Mouse right ventricle proteome in a three-hit HFpEF model compared with high-fat diet plus L-NAME alone

Mice fed a high-fat diet and given the nitric oxide synthase inhibitor L-NAME develop heart failure with preserved ejection fraction (HFpEF). Adding two weeks of chronic hypoxia (10% oxygen) produces a three-hit model in which the right ventricle also becomes hypertrophied and dysfunctional. Whole right ventricles from the three-hit model were compared with those from mice given the diet and L-NAME without hypoxia.

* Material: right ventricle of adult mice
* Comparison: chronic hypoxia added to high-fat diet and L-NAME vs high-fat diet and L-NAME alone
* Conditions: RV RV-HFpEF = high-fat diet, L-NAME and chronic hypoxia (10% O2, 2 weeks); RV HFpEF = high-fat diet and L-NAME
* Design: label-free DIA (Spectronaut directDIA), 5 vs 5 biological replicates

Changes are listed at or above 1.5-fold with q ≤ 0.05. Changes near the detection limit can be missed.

Of 4912 proteins compared, 107 were higher and 28 lower in “RV RV-HFpEF” than in “RV HFpEF”.

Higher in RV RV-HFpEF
* Gtpbp8 GTP-binding protein 8 [Q9CY28] | 3.6×, 4/4 agree
* H3c2 Histone H3.2 [P84228] | 2.9×, 5/5 agree
* Pycr2 Pyrroline-5-carboxylate reductase 2 [Q922Q4] | 2.8×, 5/5 agree
* Sparc SPARC [P07214] | 2.7×, 5/5 agree
* Acap2 Arf-GAP with coiled-coil, ANK repeat and PH domain-containing protein 2 [Q6ZQK5] | 2.7×, 5/5 agree
* Hmgb2 High mobility group protein B2 [P30681] | 2.6×, 5/5 agree
* Sparcl1 SPARC-like protein 1 [P70663] | 2.6×, 5/5 agree
* Lxn Latexin [P70202] | 2.5×, 5/5 agree
* Lypd8l EP1 [Q6YI28] | 2.5×, 5/5 agree
* Cybb NADPH oxidase 2 [Q61093] | 2.3×, 5/5 agree
* Rbp7 Retinoid-binding protein 7 [Q9EPC5] | 2.2×, 5/5 agree
* Fabp5 Fatty acid-binding protein 5 [Q05816] | 2.2×, 5/5 agree
* S100a11 Protein S100-A11 [P50543] | 2.2×, 5/5 agree
* H1-1 Histone H1.1 [P43275] | 2.1×, 5/5 agree
* Capg Capping actin protein, gelsolin like [Q99LB4] | 2.1×, 5/5 agree
* Cotl1 Coactosin-like protein [Q9CQI6] | 2.1×, 5/5 agree
* Igfbp7 Insulin-like growth factor-binding protein 7 [Q61581] | 2×, 5/5 agree
* Ppic Peptidyl-prolyl cis-trans isomerase C [P30412] | 2×, 5/5 agree
* Tagln2 Transgelin-2 [Q9WVA4] | 2×, 5/5 agree
* Dbn1 Drebrin [Q9QXS6] | 2×, 5/5 agree
* Casp7 Caspase-7 [P97864] | 2×, 5/5 agree
* Rnase4 Ribonuclease 4 [Q8C7E4] | 2×, 5/5 agree
* Kctd12b Potassium channel tetramerisation domain containing 12b [Q8C7J6] | 2×, 5/5 agree
* Npl N-acetylneuraminate lyase [Q9DCJ9] | 2×, 5/5 agree
* Lgals3bp Galectin-3-binding protein [Q07797] | 2×, 5/5 agree
* Pxdn Peroxidasin homolog [Q3UQ28] | 2×, 5/5 agree
* Fscn1 Fascin [Q61553] | 1.9×, 5/5 agree
* Gpx7 Glutathione peroxidase 7 [Q99LJ6] | 1.9×, 5/5 agree
* Cpm Carboxypeptidase M [Q80V42] | 1.9×, 5/5 agree
* Trim47 E3 ubiquitin-protein ligase TRIM47 [Q8C0E3] | 1.9×, 5/5 agree
* Itih3 Inter-alpha-trypsin inhibitor heavy chain H3 [Q61704] | 1.9×, 5/5 agree
* Tpm4 Tropomyosin alpha-4 chain [Q6IRU2] | 1.9×, 5/5 agree
* H1-5 Histone H1.5 [P43276] | 1.8×, 5/5 agree
* Plekha1 Pleckstrin homology domain-containing family A member 1 [Q8BUL6] | 1.8×, 5/5 agree
* Anxa1 Annexin A1 [P10107] | 1.8×, 5/5 agree
* Tmtc3 Protein O-mannosyl-transferase TMTC3 [Q8BRH0] | 1.8×, 5/5 agree
* Myh9 Myosin-9 [Q8VDD5] | 1.8×, 5/5 agree
* S100a10 Protein S100-A10 [P08207] | 1.8×, 5/5 agree
* Flnb Filamin-B [Q80X90] | 1.8×, 5/5 agree
* Tpm3 Tropomyosin 3, gamma [E9Q7Q3] | 1.8×, 5/5 agree
* Tubb6 Tubulin beta-6 chain [Q922F4] | 1.8×, 5/5 agree
* Mndal Myeloid cell nuclear differentiation antigen-like protein [D0QMC3] | 1.8×, 5/5 agree
* Sp100 Nuclear antigen Sp100 [Q8C405] | 1.7×, 5/5 agree
* Rbm3 RNA-binding protein 3 [O89086] | 1.7×, 5/5 agree
* Cd93 Complement component C1q receptor [O89103] | 1.7×, 5/5 agree
* Arpc5 Actin-related protein 2/3 complex subunit 5 [Q9CPW4] | 1.7×, 5/5 agree
* Lgals9 Galectin-9 [O08573] | 1.7×, 5/5 agree
* Stk10 Serine/threonine-protein kinase 10 [O55098] | 1.7×, 5/5 agree
* Lcp1 Plastin-2 [Q61233] | 1.7×, 5/5 agree
* Vasp Vasodilator-stimulated phosphoprotein [P70460] | 1.7×, 5/5 agree
* Jcad Junctional cadherin 5-associated protein [Q5DTX6] | 1.7×, 5/5 agree
* Mxra7 Matrix-remodeling-associated protein 7 [Q9CZH7] | 1.7×, 5/5 agree
* Colgalt1 Procollagen galactosyltransferase 1 [Q8K297] | 1.7×, 5/5 agree
* Gimap4 GTPase IMAP family member 4 [Q99JY3] | 1.7×, 5/5 agree
* Arid1a AT-rich interactive domain-containing protein 1A [A2BH40] | 1.7×, 5/5 agree
* Syk Tyrosine-protein kinase SYK [P48025] | 1.7×, 5/5 agree
* Pfkp ATP-dependent 6-phosphofructokinase, platelet type [Q9WUA3] | 1.7×, 5/5 agree
* Plod3 Multifunctional procollagen lysine hydroxylase and glycosyltransferase LH3 [Q9R0E1] | 1.7×, 5/5 agree
* Arpc1b Actin-related protein 2/3 complex subunit 1B [Q9WV32] | 1.7×, 5/5 agree
* Tpm3-rs7 Tropomyosin 3, related sequence 7 [D3Z2H9] | 1.6×, 5/5 agree
* Tmod3 Tropomodulin-3 [Q9JHJ0] | 1.6×, 5/5 agree
* Cfl1 Cofilin-1 [P18760] | 1.6×, 5/5 agree
* Iqgap1 Ras GTPase-activating-like protein IQGAP1 [Q9JKF1] | 1.6×, 5/5 agree
* Myo1b Unconventional myosin-Ib [P46735] | 1.6×, 5/5 agree
* Ptpn6 Tyrosine-protein phosphatase non-receptor type 6 [P29351] | 1.6×, 5/5 agree
* Mcam Cell surface glycoprotein MUC18 [Q8R2Y2] | 1.6×, 5/5 agree
* Ctsz Cathepsin Z [Q9WUU7] | 1.6×, 5/5 agree
* Cap1 Adenylyl cyclase-associated protein 1 [P40124] | 1.6×, 5/5 agree
* Ptbp1 Polypyrimidine tract-binding protein 1 [P17225] | 1.6×, 5/5 agree
* Myh10 Myosin-10 [Q61879] | 1.6×, 5/5 agree
* F11r Junctional adhesion molecule A [O88792] | 1.6×, 5/5 agree
* Zyg11b Protein zyg-11 homolog B [Q3UFS0] | 1.6×, 5/5 agree
* Tax1bp3 Tax1-binding protein 3 [Q9DBG9] | 1.6×, 5/5 agree
* Clic1 Chloride intracellular channel protein 1 [Q9Z1Q5] | 1.6×, 5/5 agree
* Triobp TRIO and F-actin-binding protein [Q99KW3] | 1.6×, 5/5 agree
* Cnn3 Calponin-3 [Q9DAW9] | 1.6×, 5/5 agree
* Tubb5 Tubulin beta-5 chain [P99024] | 1.6×, 5/5 agree
* Rigi Antiviral innate immune response receptor RIG-I [Q6Q899] | 1.6×, 5/5 agree
* Sh3gl1 Endophilin-A2 [Q62419] | 1.6×, 5/5 agree
* Srm Spermidine synthase [Q64674] | 1.6×, 5/5 agree
* Rcc2 Protein RCC2 [Q8BK67] | 1.5×, 5/5 agree
* Sfxn1 Sideroflexin-1 [Q99JR1] | 1.5×, 5/5 agree
* Niban2 Protein Niban 2 [Q8R1F1] | 1.5×, 5/5 agree
* Gbp9 Guanylate-binding protein 9 [Q8BTS3] | 1.5×, 5/5 agree
* Pls3 Plastin-3 [Q99K51] | 1.5×, 5/5 agree
* Ckap4 Cytoskeleton-associated protein 4 [Q8BMK4] | 1.5×, 5/5 agree
* Ipo9 Importin-9 [Q91YE6] | 1.5×, 5/5 agree
* Gnb4 Guanine nucleotide-binding protein subunit beta-4 [P29387] | 1.5×, 5/5 agree
* Twf1 Twinfilin-1 [Q91YR1] | 1.5×, 5/5 agree
* Hpcal1 Hippocalcin-like protein 1 [P62748] | 1.5×, 5/5 agree
* Rhog Rho-related GTP-binding protein RhoG [P84096] | 1.5×, 5/5 agree
* Pcdh1 Protocadherin 1 [F7BJK1] | 1.5×, 5/5 agree
* Thy1 Thy-1 membrane glycoprotein [P01831] | 1.5×, 5/5 agree
* Casp8 Caspase-8 [O89110] | 1.5×, 5/5 agree

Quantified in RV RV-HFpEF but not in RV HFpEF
* Scarb1 Scavenger receptor class B member 1 [Q61009] | 4/5 replicates
* Apcs Serum amyloid P-component [P12246] | 4/5 replicates
* Trappc13 Trafficking protein particle complex subunit 13 [Q3TIR1] | 5/5 replicates
* Trp53i11 Tumor protein p53-inducible protein 11 [Q4QQM4] | 5/5 replicates
* Ripk1 Receptor-interacting serine/threonine-protein kinase 1 [Q60855] | 4/5 replicates
* Pros1 Vitamin K-dependent protein S [Q08761] | 4/5 replicates
* Pcsk6 Proprotein convertase subtilisin/kexin type 6 [E9Q4D0] | 4/5 replicates
* Mcm6 DNA replication licensing factor MCM6 [P97311] | 4/5 replicates
* Gcc1 GRIP and coiled-coil domain-containing protein 1 [Q9D4H2] | 4/5 replicates
* Rarres2 Retinoic acid receptor responder protein 2 [Q9DD06] | 5/5 replicates
* Mcm2 DNA replication licensing factor MCM2 [P97310] | 4/5 replicates
* Calcrl Calcitonin gene-related peptide type 1 receptor [Q9R1W5] | 4/5 replicates
* Arhgap45 Rho GTPase-activating protein 45 [Q3TBD2] | 4/5 replicates

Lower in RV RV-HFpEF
* Abhd5 1-acylglycerol-3-phosphate O-acyltransferase ABHD5 [Q9DBL9] | 3.4×, 5/5 agree
* Alpl Alkaline phosphatase, tissue-nonspecific isozyme [P09242] | 2.1×, 5/5 agree
* Ldhd Probable D-lactate dehydrogenase, mitochondrial [Q7TNG8] | 2×, 5/5 agree
* Reep6 Receptor expression-enhancing protein 6 [Q9JM62] | 1.9×, 5/5 agree
* Coq10b Coenzyme Q-binding protein COQ10 homolog B, mitochondrial [Q3THF9] | 1.9×, 5/5 agree
* Hnmt Histamine N-methyltransferase [Q91VF2] | 1.9×, 5/5 agree
* Coq10a Coenzyme Q10A [A0A1W2P7G5] | 1.9×, 5/5 agree
* Kcnj11 ATP-sensitive inward rectifier potassium channel 11 [Q61743] | 1.8×, 5/5 agree
* Fmo5 Flavin-containing monooxygenase 5 [P97872] | 1.8×, 5/5 agree
* Ppp1r14c Protein phosphatase 1 regulatory subunit 14C [Q8R4S0] | 1.7×, 5/5 agree
* Inmt Indolethylamine N-methyltransferase [P40936] | 1.7×, 5/5 agree
* Echdc2 Enoyl-CoA hydratase domain-containing protein 2, mitochondrial [Q3TLP5] | 1.7×, 5/5 agree
* Abhd11 sn-1-specific diacylglycerol lipase ABHD11 [Q8K4F5] | 1.7×, 5/5 agree
* Flot2 Flotillin-2 [Q60634] | 1.6×, 5/5 agree
* Pdk4 [Pyruvate dehydrogenase (acetyl-transferring)] kinase isozyme 4, mitochondrial [O70571] | 1.6×, 5/5 agree
* Lsmem2 Leucine-rich single-pass membrane protein 2 [A0A571BE98] | 1.6×, 5/5 agree
* Tmod4 Tropomodulin-4 [Q9JLH8] | 1.6×, 5/5 agree
* Mylk3 Myosin light chain kinase 3 [Q3UIZ8] | 1.6×, 5/5 agree
* Ryr3 Ryanodine receptor 3 [E9PW34] | 1.6×, 5/5 agree
* Sec31b Protein transport protein Sec31B [Q3TZ89] | 1.6×, 5/5 agree
* Rtn2 Reticulon-2 [O70622] | 1.6×, 5/5 agree
* Ggct Gamma-glutamylcyclotransferase [Q9D7X8] | 1.6×, 5/5 agree
* Coq9 Ubiquinone biosynthesis protein COQ9, mitochondrial [Q8K1Z0] | 1.6×, 5/5 agree
* Fgf1 Fibroblast growth factor 1 [P61148] | 1.5×, 5/5 agree
* Acad12 Acyl-Coenzyme A dehydrogenase family, member 12 [D3Z7X0] | 1.5×, 5/5 agree
* Cd200 OX-2 membrane glycoprotein [O54901] | 1.5×, 5/5 agree
* Actr3b Actin-related protein 3B [Q641P0] | 1.5×, 5/5 agree
* Q9CRC3 UPF0235 protein C15orf40 homolog | 1.5×, 5/5 agree

Several of the raised proteins are typical of infiltrating myeloid cells, including the phagocyte NADPH oxidase subunit Cybb, plastin-2, Capg, coactosin-like protein and Arhgap45. Matricellular and fibrotic proteins such as SPARC, SPARC-like 1, Igfbp7 and peroxidasin also rise. The replication licensing factors MCM2 and MCM6 are detected only in the three-hit ventricles, suggesting cell proliferation.